# Chlamydomonas reinhardtii CHLRE_17g722750v5 (Uncharacterized protein)

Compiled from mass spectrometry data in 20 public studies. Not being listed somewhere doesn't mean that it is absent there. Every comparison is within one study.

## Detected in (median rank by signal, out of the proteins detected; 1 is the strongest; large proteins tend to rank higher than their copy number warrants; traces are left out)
cultured cells [#730 of 2600 (17 studies, middle half 620 to 840)]

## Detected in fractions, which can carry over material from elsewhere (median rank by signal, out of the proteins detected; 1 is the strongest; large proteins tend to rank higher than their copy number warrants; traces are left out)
cultured cells, membranes [#260 of 1800 (1 study)]
cultured cells, thylakoid membranes [#260 of 1300 (1 study)]
cultured cells, thylakoids [#490 of 2200 (1 study)]

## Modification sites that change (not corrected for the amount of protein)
S7 phosphorylation (CHLRE_17g722750v5): Chlamydomonas reinhardtii cells grown photoautotrophically in TP medium (strains CC-124, CC-125 and CC-4375 IFT46::YFP) | high light for 24 h vs normal light | 4.3x lower (n=12)